Drosophila melanogaster Dmel\CG1737 – FI19420p1

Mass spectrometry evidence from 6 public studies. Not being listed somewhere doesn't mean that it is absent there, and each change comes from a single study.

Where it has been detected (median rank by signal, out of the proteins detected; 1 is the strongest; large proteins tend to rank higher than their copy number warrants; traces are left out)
• male accessory gland — no. 270 of 1500 (1 study)
• head — no. 1200 of 5100 (2 studies, 360 to 2100)
• prepupa — no. 4000 of 6900 (1 study)

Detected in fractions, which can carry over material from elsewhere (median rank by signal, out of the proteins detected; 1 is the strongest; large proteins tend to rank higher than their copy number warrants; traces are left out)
• Kc167 cells, nucleus — no. 19 of 3600 (1 study)

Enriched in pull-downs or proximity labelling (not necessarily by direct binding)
• nuclear extracts of Drosophila S2 cells | hangover-FLAG anti-FLAG IP vs untagged control anti-FLAG IP | 17× (n=3)
• nuclear extracts of Drosophila S2 cells | hangover-GFP anti-GFP IP vs untagged control anti-GFP IP | 15× (n=3)